# Schizosaccharomyces pombe SPCC1827.02c (Probable choline-phosphate cytidylyltransferase) [O74975]

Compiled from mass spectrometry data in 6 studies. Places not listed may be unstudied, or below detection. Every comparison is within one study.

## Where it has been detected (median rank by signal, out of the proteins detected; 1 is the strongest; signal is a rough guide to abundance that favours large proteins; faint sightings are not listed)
- cultured cells; rank 880 of 1800 (4 studies, 650 to 1100)

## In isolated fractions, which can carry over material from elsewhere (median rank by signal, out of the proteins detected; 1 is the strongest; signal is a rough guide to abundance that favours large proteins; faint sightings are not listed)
- cultured cells, culture medium; rank 510 of 2800 (1 study)

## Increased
- phosphate-free medium for 8 h vs before starvation — Schizosaccharomyces pombe whole-cell lysates — 1.4x
- phosphate-free medium for 12 h vs before starvation — Schizosaccharomyces pombe whole-cell lysates — 1.5x
- phosphate-free medium for 24 h vs before starvation — Schizosaccharomyces pombe whole-cell lysates — 1.8x